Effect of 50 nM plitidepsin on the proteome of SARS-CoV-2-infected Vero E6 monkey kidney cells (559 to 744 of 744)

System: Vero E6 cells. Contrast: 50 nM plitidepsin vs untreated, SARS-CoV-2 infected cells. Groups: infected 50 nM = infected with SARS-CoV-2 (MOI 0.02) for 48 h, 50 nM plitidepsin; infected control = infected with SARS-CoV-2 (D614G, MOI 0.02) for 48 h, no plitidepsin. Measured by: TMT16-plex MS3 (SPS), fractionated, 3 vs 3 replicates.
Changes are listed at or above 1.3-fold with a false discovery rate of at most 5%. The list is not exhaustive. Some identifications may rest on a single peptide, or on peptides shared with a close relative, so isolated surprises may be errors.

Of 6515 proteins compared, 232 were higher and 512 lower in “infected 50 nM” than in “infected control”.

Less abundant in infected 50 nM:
CLDN4 [O14493] from Chlorocebus sabaeus — 1.5x, 3/3 agree, q=0.03
STEAP3 [Q658P3] — 1.5x, 3/3 agree, q=0.001
BCORL1 [Q5H9F3] — 1.5x, 3/3 agree, q=0.02
KIF15 [Q9NS87] — 1.5x, 3/3 agree, q=0.0004
M6PR [P20645] — 1.5x, 3/3 agree, q=0.002
USP19 [O94966] — 1.5x, 3/3 agree, q=0.004
PCM1 [Q15154] — 1.5x, 3/3 agree, q=0.0005
CALCOCO1 [Q9P1Z2] — 1.5x, 3/3 agree, q=0.05
KIF3C [O14782] — 1.5x, 3/3 agree, q=0.001
ATAD2 [Q6PL18] — 1.5x, 3/3 agree, q=0.05
COLEC12 [Q5KU26] — 1.5x, 3/3 agree, q=0.04
HSPH1 [Q92598] — 1.5x, 3/3 agree, q=0.0002
ARFGEF3 [Q5TH69] — 1.5x, 3/3 agree, q=0.002
HMOX1 [Q5R7E3] from Pongo abelii — 1.5x, 3/3 agree, q=0.005
B4GALNT2 [Q8NHY0] — 1.5x, 3/3 agree, q=0.0009
FBXL19 [Q6PCT2] — 1.5x, 3/3 agree, q=0.05
CEP192 [Q8TEP8] — 1.5x, 3/3 agree, q=0.02
SLC26A11 [Q86WA9] — 1.5x, 3/3 agree, q=0.04
B2M [Q6PZD3] from Chlorocebus sabaeus — 1.5x, 3/3 agree, q=0.009
GOLPH3L [Q9H4A5] — 1.5x, 3/3 agree, q=0.03
TYK2 [P29597] — 1.5x, 3/3 agree, q=0.005
FAM3C [Q92520] — 1.5x, 3/3 agree, q=0.001
OFD1 [O75665] — 1.5x, 3/3 agree, q=0.02
ITGB3 [P05106] — 1.5x, 3/3 agree, q=0.0009
FAM234B [A2RU67] — 1.5x, 3/3 agree, q=0.03
ABTB3 [A6QL63] — 1.5x, 3/3 agree, q=0.05
MTCL2 [O94964] — 1.5x, 3/3 agree, q=0.005
RBIS [Q8N0T1] — 1.5x, 3/3 agree, q=0.01
MTHFD2 [P13995] — 1.5x, 3/3 agree, q=0.001
APPBP2 [Q92624] — 1.5x, 3/3 agree, q=0.005
EXTL3 [O43909] — 1.5x, 3/3 agree, q=0.04
VPS13B [Q7Z7G8] — 1.5x, 3/3 agree, q=0.03
OBSL1 [O75147] — 1.5x, 3/3 agree, q=0.002
PGRMC1 [O00264] — 1.5x, 3/3 agree, q=0.03
SPRYD7 [Q5W111] — 1.5x, 3/3 agree, q=0.004
BRAT1 [Q6PJG6] — 1.5x, 3/3 agree, q=0.003
DNAJA1 [Q5NVI9] — 1.5x, 3/3 agree, q=0.0006
TAFA4 [Q9N0D3] — 1.5x, 3/3 agree, q=0.008
FAAP100 [Q0VG06] — 1.5x, 3/3 agree, q=0.02
CLPX [O76031] — 1.5x, 3/3 agree, q=0.0004
FADS1 [O60427] — 1.5x, 3/3 agree, q=0.002
PRIM2 [P49643] — 1.5x, 3/3 agree, q=0.004
BUB1B [O60566] — 1.5x, 3/3 agree, q=0.003
SMARCAL1 [Q9NZC9] — 1.5x, 3/3 agree, q=0.002
TCF4 [P15884] — 1.5x, 3/3 agree, q=0.04
DLG5 [Q8TDM6] — 1.5x, 3/3 agree, q=0.0006
NDE1 [Q9NXR1] — 1.5x, 3/3 agree, q=0.007
CEMIP2 [Q9UHN6] — 1.5x, 3/3 agree, q=0.005
NCAPG2 [Q86XI2] — 1.5x, 3/3 agree, q=0.007
CLU [P10909] — 1.5x, 3/3 agree, q=0.02
AGGF1 [Q8N302] — 1.5x, 3/3 agree, q=0.04
DIAPH3 [Q9NSV4] — 1.5x, 3/3 agree, q=0.002
EPHA7 [Q15375] — 1.5x, 3/3 agree, q=0.009
ITGA3 [P26006] — 1.5x, 3/3 agree, q=0.0009
SLC12A2 [P55011] — 1.5x, 3/3 agree, q=0.004
GPC1 [P35052] — 1.5x, 3/3 agree, q=0.04
CERS2 [Q96G23] — 1.5x, 3/3 agree, q=0.02
OGFOD1 [Q5R4R3] from Pongo abelii — 1.5x, 3/3 agree, q=0.009
TRPS1 [Q9UHF7] — 1.5x, 3/3 agree, q=0.004
JUP [P14923] — 1.5x, 3/3 agree, q=0.03
KIF1A [Q12756] — 1.5x, 3/3 agree, q=0.001
PTGFRN [Q9P2B2] — 1.4x, 3/3 agree, q=0.001
TELO2 [Q9Y4R8] — 1.4x, 3/3 agree, q=0.002
FAM120B [Q96EK7] — 1.4x, 3/3 agree, q=0.005
NFAT5 [O94916] — 1.4x, 3/3 agree, q=0.009
CEP250 [Q9BV73] — 1.4x, 3/3 agree, q=0.03
PPIL2 [Q13356] — 1.4x, 3/3 agree, q=0.007
DENND5B [Q6ZUT9] — 1.4x, 3/3 agree, q=0.002
YIPF3 [Q9GZM5] — 1.4x, 3/3 agree, q=0.02
EYA3 [Q99504] — 1.4x, 3/3 agree, q=0.02
CPD [O75976] — 1.4x, 3/3 agree, q=0.001
HSP90AB1 [Q4R4T5] from Macaca fascicularis — 1.4x, 3/3 agree, q=0.005
CDH6 [P55285] — 1.4x, 3/3 agree, q=0.006
ULK1 [O75385] — 1.4x, 3/3 agree, q=0.04
SPICE1 [Q8N0Z3] — 1.4x, 3/3 agree, q=0.05
SALL2 [Q9Y467] — 1.4x, 3/3 agree, q=0.03
FRMD4B [Q9Y2L6] — 1.4x, 3/3 agree, q=0.01
OS9 [Q13438] — 1.4x, 3/3 agree, q=0.006
HID1 [Q8IV36] — 1.4x, 3/3 agree, q=0.03
GTF2I [P78347] — 1.4x, 3/3 agree, q=0.0006
CDK14 [O94921] — 1.4x, 3/3 agree, q=0.009
PKN1 [Q16512] — 1.4x, 3/3 agree, q=0.003
TGFBR1 [P36897] — 1.4x, 3/3 agree, q=0.05
TMEM33 [P57088] — 1.4x, 3/3 agree, q=0.03
PIBF1 [Q8WXW3] — 1.4x, 3/3 agree, q=0.04
CPM [Q5RFD6] from Pongo abelii — 1.4x, 3/3 agree, q=0.03
KIFBP [Q96EK5] — 1.4x, 3/3 agree, q=0.01
LIMCH1 [Q9UPQ0] — 1.4x, 3/3 agree, q=0.003
SUFU [Q9UMX1] — 1.4x, 3/3 agree, q=0.03
MFN1 [Q8IWA4] — 1.4x, 3/3 agree, q=0.008
FANCD2 [Q9BXW9] — 1.4x, 3/3 agree, q=0.03
MIF4GD [A9UHW6] — 1.4x, 3/3 agree, q=0.008
DROSHA [Q9NRR4] — 1.4x, 3/3 agree, q=0.02
BAZ1A [Q9NRL2] — 1.4x, 3/3 agree, q=0.003
CDK5RAP2 [Q96SN8] — 1.4x, 3/3 agree, q=0.02
GLG1 [Q92896] — 1.4x, 3/3 agree, q=0.002
RABGAP1L [B7ZAP0] — 1.4x, 3/3 agree, q=0.02
APPL2 [Q8NEU8] — 1.4x, 3/3 agree, q=0.04
ITGB2 [P05107] — 1.4x, 3/3 agree, q=0.003
ARMC9 [Q7Z3E5] — 1.4x, 3/3 agree, q=0.05
EPB41L4A [Q9HCS5] — 1.4x, 3/3 agree, q=0.02
DUT [P33316] — 1.4x, 3/3 agree, q=0.02
MTR [Q99707] — 1.4x, 3/3 agree, q=0.01
UNC13D [Q70J99] — 1.4x, 3/3 agree, q=0.04
HGFAC [Q04756] — 1.4x, 3/3 agree, q=0.006
PTPRG [P23470] — 1.4x, 3/3 agree, q=0.02
KLHL13 [Q9P2N7] — 1.4x, 3/3 agree, q=0.04
F11R [Q9Y624] — 1.4x, 3/3 agree, q=0.008
TRIM28 [Q13263] — 1.4x, 3/3 agree, q=0.0007
RB1 [P06400] — 1.4x, 3/3 agree, q=0.001
SHKBP1 [Q8TBC3] — 1.4x, 3/3 agree, q=0.03
KDM2A [Q9Y2K7] — 1.4x, 3/3 agree, q=0.005
FKBP8 [Q14318] — 1.4x, 3/3 agree, q=0.005
DDX11 [Q96FC9] — 1.4x, 3/3 agree, q=0.03
FLRT3 [Q9NZU0] — 1.4x, 3/3 agree, q=0.007
EXT2 [Q93063] — 1.4x, 3/3 agree, q=0.01
PPP2R3A [Q06190] — 1.4x, 3/3 agree, q=0.01
TFRC [P02786] — 1.4x, 3/3 agree, q=0.004
MORC2 [Q9Y6X9] — 1.4x, 3/3 agree, q=0.04
BRD2 [P25440] — 1.4x, 3/3 agree, q=0.002
TTC13 [Q8NBP0] — 1.4x, 3/3 agree, q=0.02
IGSF3 [O75054] — 1.4x, 3/3 agree, q=0.01
IPO8 [O15397] — 1.4x, 3/3 agree, q=0.004
KNTC1 [P50748] — 1.4x, 3/3 agree, q=0.003
TAP1 [Q28433] from Gorilla gorilla — 1.4x, 3/3 agree, q=0.01
THADA [A8C752] from Chlorocebus sabaeus — 1.4x, 3/3 agree, q=0.003
PTPRF [P10586] — 1.4x, 3/3 agree, q=0.02
PLOD2 [O00469] — 1.4x, 3/3 agree, q=0.009
MPZL1 [O95297] — 1.4x, 3/3 agree, q=0.04
HDAC5 [Q9UQL6] — 1.4x, 3/3 agree, q=0.02
N4BP2 [Q86UW6] — 1.4x, 3/3 agree, q=0.03
ROGDI [Q9GZN7] — 1.4x, 3/3 agree, q=0.04
WDR6 [Q9NNW5] — 1.4x, 3/3 agree, q=0.01
FADS3 [Q9Y5Q0] — 1.4x, 3/3 agree, q=0.008
FAM83B [Q5T0W9] — 1.4x, 3/3 agree, q=0.03
UBE4B [O95155] — 1.4x, 3/3 agree, q=0.02
PISD [Q9UG56] — 1.4x, 3/3 agree, q=0.01
ADAMTS1 [Q9UHI8] — 1.4x, 3/3 agree, q=0.03
ACSL4 [O60488] — 1.3x, 3/3 agree, q=0.004
NAV3 [Q8IVL0] — 1.3x, 3/3 agree, q=0.03
ATR [Q13535] — 1.3x, 3/3 agree, q=0.02
CHAF1B [Q13112] — 1.3x, 3/3 agree, q=0.003
DUS2 [Q9NX74] — 1.3x, 3/3 agree, q=0.02
PLOD1 [Q5R9N3] from Pongo abelii — 1.3x, 3/3 agree, q=0.002
HERC2 [O95714] — 1.3x, 3/3 agree, q=0.006
INTS11 [Q5TA45] — 1.3x, 3/3 agree, q=0.004
PAX6 [P26367] — 1.3x, 3/3 agree, q=0.03
IFT22 [Q4R4K5] — 1.3x, 3/3 agree, q=0.01
STOM [P27105] — 1.3x, 3/3 agree, q=0.005
LRRC8C [Q8TDW0] — 1.3x, 3/3 agree, q=0.01
FARP2 [O94887] — 1.3x, 3/3 agree, q=0.03
CCDC88C [Q9P219] — 1.3x, 3/3 agree, q=0.007
ARL5B [Q96KC2] — 1.3x, 3/3 agree, q=0.01
PEG10 [Q86TG7] — 1.3x, 3/3 agree, q=0.004
TTC21B [Q7Z4L5] — 1.3x, 3/3 agree, q=0.009
HMGB2 [P26583] — 1.3x, 3/3 agree, q=0.04
KIF7 [Q2M1P5] — 1.3x, 3/3 agree, q=0.02
ATP6AP2 [Q5R563] — 1.3x, 3/3 agree, q=0.03
FASTKD5 [Q95KD0] from Macaca fascicularis — 1.3x, 3/3 agree, q=0.02
ITGAV [P06756] — 1.3x, 3/3 agree, q=0.002
CTSD [P07339] — 1.3x, 3/3 agree, q=0.04
MCMBP [Q9BTE3] — 1.3x, 3/3 agree, q=0.007
TACC3 [Q9Y6A5] — 1.3x, 3/3 agree, q=0.04
PLSCR1 [O15162] — 1.3x, 3/3 agree, q=0.05
TBK1 [Q9UHD2] — 1.3x, 3/3 agree, q=0.004
UTP20 [O75691] — 1.3x, 3/3 agree, q=0.02
KLHL22 [Q53GT1] — 1.3x, 3/3 agree, q=0.01
SETX [Q7Z333] — 1.3x, 3/3 agree, q=0.04
GNAI1 [P63096] — 1.3x, 3/3 agree, q=0.05
BCAM [P50895] — 1.3x, 3/3 agree, q=0.01
IFT27 [Q9BW83] — 1.3x, 3/3 agree, q=0.04
GTF2IRD1 [Q9UHL9] — 1.3x, 3/3 agree, q=0.03
EHMT2 [Q96KQ7] — 1.3x, 3/3 agree, q=0.04
STON1 [Q9Y6Q2] — 1.3x, 3/3 agree, q=0.01
DHPS [P49366] — 1.3x, 3/3 agree, q=0.02
GGCX [Q5RF50] — 1.3x, 3/3 agree, q=0.02
PDSS2 [Q86YH6] — 1.3x, 3/3 agree, q=0.04
PASK [Q96RG2] — 1.3x, 3/3 agree, q=0.04
GNL2 [Q13823] — 1.3x, 3/3 agree, q=0.004
KBTBD6 [Q86V97] — 1.3x, 3/3 agree, q=0.03
KEAP1 [Q5R774] — 1.3x, 3/3 agree, q=0.02
NRDC [O43847] — 1.3x, 3/3 agree, q=0.005
TMOD2 [Q9NZR1] — 1.3x, 3/3 agree, q=0.03
EPHB2 [P29323] — 1.3x, 3/3 agree, q=0.005
EIF5 [Q5R4L0] — 1.3x, 3/3 agree, q=0.008
MSH6 [P52701] — 1.3x, 3/3 agree, q=0.01